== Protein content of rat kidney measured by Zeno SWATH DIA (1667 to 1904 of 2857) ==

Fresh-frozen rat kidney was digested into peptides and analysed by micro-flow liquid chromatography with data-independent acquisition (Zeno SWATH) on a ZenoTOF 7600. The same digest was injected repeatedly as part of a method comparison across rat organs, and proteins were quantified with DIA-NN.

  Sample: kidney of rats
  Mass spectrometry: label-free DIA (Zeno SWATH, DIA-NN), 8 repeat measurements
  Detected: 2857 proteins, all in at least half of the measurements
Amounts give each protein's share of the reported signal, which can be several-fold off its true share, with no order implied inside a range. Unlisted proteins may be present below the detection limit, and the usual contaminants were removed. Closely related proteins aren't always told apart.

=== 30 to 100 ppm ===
Gene	Protein
Aarsd1	Alanyl-tRNA editing protein Aarsd1
Abcb1	ATP-dependent translocase ABCB1
Acp5	Tartrate-resistant acid phosphatase type 5
Acsl3	Fatty acid CoA ligase Acsl3
Acsl6	Long-chain-fatty-acid--CoA ligase 6
Acyp2	Acylphosphatase-2
Ada	Adenosine deaminase
Adgrg1	Adhesion G-protein coupled receptor G1
Afg1l	AFG1-like ATPase
Agfg1	Arf-GAP domain and FG repeat-containing protein 1
Aimp2	Aminoacyl tRNA synthase complex-interacting multifunctional protein 2
Akap1	A-kinase anchor protein 1, mitochondrial
Alcam	CD166 antigen
Aldh1a3	Retinaldehyde dehydrogenase 3
App	Amyloid-beta precursor protein
Arfgap1	ADP-ribosylation factor GTPase-activating protein 1
Arfgap2	ADP-ribosylation factor GTPase-activating protein 2
Arfgef1	Brefeldin A-inhibited guanine nucleotide-exchange protein 1
Arfgef2	Brefeldin A-inhibited guanine nucleotide-exchange protein 2
Arfip2	Arfaptin-2
Arglu1	Arginine and glutamate-rich protein 1
Arhgap24	Rho GTPase-activating protein 24
Arhgap27	Rho GTPase-activating protein 27
Arrb1	Beta-arrestin-1
Atp6v0a1	V-type proton ATPase 116 kDa subunit a 1
Atp7a	Copper-transporting ATPase 1
Atxn10	Ataxin-10
Brox	BRO1 domain-containing protein BROX
Bzw2	eIF5-mimic protein 1
C4	Complement C4
Camk1	Calcium/calmodulin-dependent protein kinase type 1
Capg	Macrophage-capping protein
Cask	Peripheral plasma membrane protein CASK
Cdc5l	Cell division cycle 5-like protein
Cdh2	Cadherin-2
Cdipt	CDP-diacylglycerol--inositol 3-phosphatidyltransferase
Cdk5rap2	CDK5 regulatory subunit-associated protein 2
Chmp5	Charged multivesicular body protein 5
Ciao3	Cytosolic iron-sulfur assembly component 3
Ciapin1	Anamorsin
Clip1	CAP-Gly domain-containing linker protein 1
Cnn1	Calponin-1
Cntn4	Contactin-4
Cog7	Conserved oligomeric Golgi complex subunit 7
Copg2	Coatomer subunit gamma-2
Coq3	Ubiquinone biosynthesis O-methyltransferase, mitochondrial
Coq7	NADPH-dependent 3-demethoxyubiquinone 3-hydroxylase, mitochondrial
Coq8a	Atypical kinase COQ8A, mitochondrial
Coq8b	Atypical kinase COQ8B, mitochondrial
Cps1	Carbamoyl-phosphate synthase [ammonia], mitochondrial
Ctnnbl1	Beta-catenin-like protein 1
Cttnbp2	Cortactin-binding protein 2
Cyb5r1	NADH-cytochrome b5 reductase 1
Dctn4	Dynactin subunit 4
Dmac2	Distal membrane-arm assembly complex protein 2
Dmd	Dystrophin
Dnajc5	DnaJ homolog subfamily C member 5
Dpy30	Protein dpy-30 homolog
Drap1	Dr1-associated corepressor
Dut	Deoxyuridine 5'-triphosphate nucleotidohydrolase
Dync1li2	Cytoplasmic dynein 1 light intermediate chain 2
Ecm1	Extracellular matrix protein 1
Ecsit	Evolutionarily conserved signaling intermediate in Toll pathway, mitochondrial
Ei24	Etoposide-induced protein 2.4 homolog
Eif1a	Eukaryotic translation initiation factor 1A
Eif2b3	Translation initiation factor eIF2B subunit gamma
Eif2b5	Translation initiation factor eIF2B subunit epsilon
Eml1	Echinoderm microtubule-associated protein-like 1
Enpp1	Ectonucleotide pyrophosphatase/phosphodiesterase family member 1
Entpd2	Ectonucleoside triphosphate diphosphohydrolase 2
Erap1	Endoplasmic reticulum aminopeptidase 1
Ermp1	Endoplasmic reticulum metallopeptidase 1
Esyt1	Extended synaptotagmin-1
Exoc6	Exocyst complex component 6
Exoc8	Exocyst complex component 8
Faf2	FAS-associated factor 2
Fam234a	Protein FAM234A
Fam98a	Protein FAM98A
Farp1	FERM, ARHGEF and pleckstrin domain-containing protein 1
Fmr1	Fragile X messenger ribonucleoprotein 1
Gadd45gip1	Large ribosomal subunit protein mL64
Galt	Galactose-1-phosphate uridylyltransferase
Gar1	H/ACA ribonucleoprotein complex subunit 1
Ggh	Gamma-glutamyl hydrolase
Ghitm	Growth hormone-inducible transmembrane protein
Gimap4	GTPase IMAP family member 4
Gipc2	PDZ domain-containing protein GIPC2
Gne	Bifunctional UDP-N-acetylglucosamine 2-epimerase/N-acetylmannosamine kinase
Gnl1	Guanine nucleotide-binding protein-like 1
Grb2	Growth factor receptor-bound protein 2
Gucy1a1	Guanylate cyclase soluble subunit alpha-1
Gucy1b1	Guanylate cyclase soluble subunit beta-1
Gusb	Beta-glucuronidase
Hck	Tyrosine-protein kinase HCK
Hexim1	Protein HEXIM1
Hmga1	High mobility group protein HMG-I/HMG-Y
Homer2	Homer protein homolog 2
Hsd17b11	Estradiol 17-beta-dehydrogenase 11
Hspa13	Heat shock 70 kDa protein 13
Idi1	Isopentenyl-diphosphate Delta-isomerase 1
Ilf2	Interleukin enhancer-binding factor 2
Klc1	Kinesin light chain 1
Kpna1	Importin subunit alpha-5
Lamtor3	Ragulator complex protein LAMTOR3
Lbr	Delta(14)-sterol reductase LBR
Lgals3	Galectin-3
Lonp2	Lon protease homolog 2, peroxisomal
Lrrfip2	Leucine-rich repeat flightless-interacting protein 2
Lyrm7	Complex III assembly factor LYRM7
Magt1	Dolichyl-diphosphooligosaccharide--protein glycosyltransferase subunit MAGT1
Maip1	m-AAA protease-interacting protein 1, mitochondrial
Man2a1	Alpha-mannosidase 2
Man2c1	Alpha-mannosidase 2C1
Manba	Beta-mannosidase
Mapk8ip3	C-Jun-amino-terminal kinase-interacting protein 3
Mapkapk3	MAP kinase-activated protein kinase 3
Mavs	Mitochondrial antiviral-signaling protein
Memo1	Protein MEMO1
Metap2	Methionine aminopeptidase 2
Mfn2	Mitofusin-2
Minpp1	Multiple inositol polyphosphate phosphatase 1
Mob1a	MOB kinase activator 1A
Mob4	MOB-like protein phocein
Mpp2	MAGUK p55 subfamily member 2
Mprip	Myosin phosphatase Rho-interacting protein
Mrpl10	Large ribosomal subunit protein uL10m
Mrpl17	Large ribosomal subunit protein bL17m
Mrpl40	Large ribosomal subunit protein mL40
Mrpl41	Large ribosomal subunit protein mL41
Mrpl46	Large ribosomal subunit protein mL46
Mrps15	Small ribosomal subunit protein uS15m
Mrps31	Small ribosomal subunit protein mS31
Myg1	MYG1 exonuclease
Myo9b	Unconventional myosin-IXb
Naa11	N-alpha-acetyltransferase 11
Nasp	Nuclear autoantigenic sperm protein
Nat1	Arylamine N-acetyltransferase 1
Nckap1	Nck-associated protein 1
Ndufaf3	NADH dehydrogenase [ubiquinone] 1 alpha subcomplex assembly factor 3
Ndufaf5	Arginine-hydroxylase NDUFAF5, mitochondrial
Necap1	Adaptin ear-binding coat-associated protein 1
Nenf	Neudesin
Nes	Nestin
Nop58	Nucleolar protein 58
Nploc4	Nuclear protein localization protein 4 homolog
Nudt4	Diphosphoinositol polyphosphate phosphohydrolase 2
Nudt9	ADP-ribose pyrophosphatase, mitochondrial
Nup93	Nuclear pore complex protein Nup93
Ocln	Occludin
Oga	Protein O-GlcNAcase
Ogt	UDP-N-acetylglucosamine--peptide N-acetylglucosaminyltransferase 110 kDa subunit
Olfml1	Olfactomedin-like protein 1
P4ha1	Prolyl 4-hydroxylase subunit alpha-1
Pacs1	Phosphofurin acidic cluster sorting protein 1
Pafah1b3	Platelet-activating factor acetylhydrolase IB subunit alpha1
Pak1	Serine/threonine-protein kinase PAK 1
Palmd	Palmdelphin
Pcyt1a	Choline-phosphate cytidylyltransferase A
Pdp2	[Pyruvate dehydrogenase [acetyl-transferring]]-phosphatase 2, mitochondrial
Pds5b	Sister chromatid cohesion protein PDS5 homolog B
Pdxp	Chronophin
Pex19	Peroxisomal biogenesis factor 19
Pgam5	Serine/threonine-protein phosphatase PGAM5, mitochondrial
Phf5a	PHD finger-like domain-containing protein 5A
Pla2g6	85/88 kDa calcium-independent phospholipase A2
Plcb1	1-phosphatidylinositol 4,5-bisphosphate phosphodiesterase beta-1
Pno1	RNA-binding protein PNO1
Ppat	Amidophosphoribosyltransferase
Ppig	Peptidyl-prolyl cis-trans isomerase G
Ppm1f	Protein phosphatase 1F
Ppm1g	Protein phosphatase 1G
Ppp3ca	Protein phosphatase 3 catalytic subunit alpha
Pqbp1	Polyglutamine-binding protein 1
Prpsap1	Phosphoribosyl pyrophosphate synthase-associated protein 1
Prrc1	Protein PRRC1
Prxl2a	Peroxiredoxin-like 2A
Psip1	PC4 and SFRS1-interacting protein
Pspc1	Paraspeckle component 1
Ptbp3	Polypyrimidine tract-binding protein 3
Ptpn11	Tyrosine-protein phosphatase non-receptor type 11
Ptprf	Receptor-type tyrosine-protein phosphatase F
Rabggtb	Geranylgeranyl transferase type-2 subunit beta
Rap2b	Ras-related protein Rap-2b
Rhob	Rho-related GTP-binding protein RhoB
Rhot2	Mitochondrial Rho GTPase 2
Rraga	Ras-related GTP-binding protein A
Scfd1	Sec1 family domain-containing protein 1
Scrn2	Secernin-2
Sec61a1	Protein transport protein Sec61 subunit alpha isoform 1
Secisbp2	Selenocysteine insertion sequence-binding protein 2
Setd3	Actin-histidine N-methyltransferase
Sfxn3	Sideroflexin-3
Sirt2	NAD-dependent protein deacetylase sirtuin-2
Sirt5	NAD-dependent protein deacylase sirtuin-5, mitochondrial
Slc22a12	Solute carrier family 22 member 12
Slc27a1	Long-chain fatty acid transport protein 1
Slc8a1	Sodium/calcium exchanger 1
Slc9a3	Sodium/hydrogen exchanger 3
Slco1a4	Solute carrier organic anion transporter family member 1A4
Smu1	WD40 repeat-containing protein SMU1
Sparc	SPARC
Spryd4	SPRY domain-containing protein 4
Ssr4	Translocon-associated protein subunit delta
Stat3	Signal transducer and activator of transcription 3
Steap4	Metalloreductase STEAP4
Stk39	STE20/SPS1-related proline-alanine-rich protein kinase
Strn	Striatin
Strn3	Striatin-3
Stx3	Syntaxin-3
Stx4	Syntaxin-4
Supv3l1	ATP-dependent RNA helicase SUPV3L1, mitochondrial
Thoc6	THO complex subunit 6 homolog
Timm10	Mitochondrial import inner membrane translocase subunit Tim10
Tmem33	Transmembrane protein 33
Tmem43	Transmembrane protein 43
Tmod2	Tropomodulin-2
Top2a	DNA topoisomerase 2-alpha
Trappc1	Trafficking protein particle complex subunit 1
Trpv4	Transient receptor potential cation channel subfamily V member 4
Tsc22d1	TSC22 domain family protein 1
Tsfm	Elongation factor Ts, mitochondrial
Tsg101	Tumor susceptibility gene 101 protein
U2af1l4	Splicing factor U2AF 26 kDa subunit
Uba3	NEDD8-activating enzyme E1 catalytic subunit
Ubtf	Nucleolar transcription factor 1
Ubxn11	UBX domain-containing protein 11
Uchl3	Ubiquitin carboxyl-terminal hydrolase isozyme L3
Ufd1	Ubiquitin recognition factor in ER-associated degradation protein 1
Ugt2b	UDP-glucuronosyltransferase 2B2
Ugt2b17	UDP-glucuronosyltransferase 2B17
Usp10	Ubiquitin carboxyl-terminal hydrolase 10
Usp15	Ubiquitin carboxyl-terminal hydrolase 15
Vac14	Protein VAC14 homolog
Vcpip1	Deubiquitinating protein VCPIP1
Wbp11	WW domain-binding protein 11
Wdr77	Methylosome protein WDR77
Yap1	Transcriptional coactivator YAP1
Yme1l1	ATP-dependent zinc metalloprotease YME1L1